**LD10780p (Dmel\CG12325) in Drosophila melanogaster**

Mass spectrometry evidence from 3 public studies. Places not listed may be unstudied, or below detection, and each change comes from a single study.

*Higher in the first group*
- Virilizer knockdown vs lacZ control knockdown, in Drosophila S2R+ cells: 1.7x (n=4)

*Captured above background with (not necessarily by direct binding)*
- UV crosslinked vs non-crosslinked, in oligo-dT polyA+ RNA pull-downs from Drosophila S2 cells: 3.5x (n=3)
- formaldehyde crosslinked vs non-crosslinked, in oligo-dT polyA+ RNA pull-downs from Drosophila S2 cells: quantified only in FA (n=3)

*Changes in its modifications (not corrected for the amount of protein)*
- K278 SUMOylation (diGly remnant on lysine) (Q5U0X8): 6xHis-SUMO-TR pull-down vs wild-type control pull-down, in ovaries of adult Drosophila melanogaster, Ni-affinity purified and K-GG enriched: quantified only in His-SUMO (n=3)
- K784 SUMOylation (diGly remnant on lysine) (Q5U0X8): 6xHis-SUMO-TR pull-down vs wild-type control pull-down, in ovaries of adult Drosophila melanogaster, Ni-affinity purified and K-GG enriched: quantified only in His-SUMO (n=3)